== PTPA (Serine/threonine-protein phosphatase 2A activator), Gallus gallus [Q5ZM56] ==

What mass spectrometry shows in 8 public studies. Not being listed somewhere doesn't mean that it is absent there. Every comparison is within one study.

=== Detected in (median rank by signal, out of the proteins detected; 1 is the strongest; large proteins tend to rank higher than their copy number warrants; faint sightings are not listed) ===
• brain [no. 660 of 6300 (1 study)]
• chondrogenic micromass culture [no. 910 of 5900 (1 study)]
• midbrain [no. 1200 of 5800 (1 study)]
• embryonic fibroblasts [no. 840 of 2300 (1 study)]
• liver [no. 1300 of 5300 (1 study)]
• breast muscle [no. 720 of 1300 (1 study)]
• DT40 cells [no. 1300 of 4100 (1 study)]
• bursa of Fabricius (Gallus gallus with Reticuloendotheliosis virus) [no. 3600 of 5600 (1 study)]

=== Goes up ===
• day 6 vs day 1 of chondrogenic culture, in chondrogenic micromass cultures from chicken embryonic limb bud chondroprogenitor cells: 1.7× (n=3)